**CD163 (Scavenger receptor cysteine-rich type 1 protein M130), Macaca mulatta**

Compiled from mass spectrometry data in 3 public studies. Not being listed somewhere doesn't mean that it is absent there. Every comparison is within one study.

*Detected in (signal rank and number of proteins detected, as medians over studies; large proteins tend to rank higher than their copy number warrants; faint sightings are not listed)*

- cerebrospinal fluid; #160 of 750 (1 study)
- facial skin; #1300 of 3400 (1 study)
- ileocecum; #1900 of 5300 (1 study)
- liver; #2200 of 4900 (1 study)
- thyroid gland; #2500 of 5000 (1 study)
- thymus; #3100 of 6800 (1 study)
- carotid artery; #2600 of 4500 (1 study)
- lung; #3200 of 6200 (1 study)
- duodenum; #3500 of 5900 (1 study)
- adrenal gland; #3900 of 7100 (1 study)
- stomach; #3900 of 6600 (1 study)
- skin of back; #3500 of 5300 (1 study)

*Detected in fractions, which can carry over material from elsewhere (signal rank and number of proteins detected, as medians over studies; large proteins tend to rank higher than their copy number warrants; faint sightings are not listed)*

- amniotic fluid, depleted of abundant proteins; #110 of 1300 (1 study)

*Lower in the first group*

- albumin-depleted amniotic fluid from pregnant rhesus macaques | gestation day 110 vs day 85 | 2.1× (n=7)
- albumin-depleted amniotic fluid from pregnant rhesus macaques | gestation day 135 vs day 85 | 2.4× (n=7)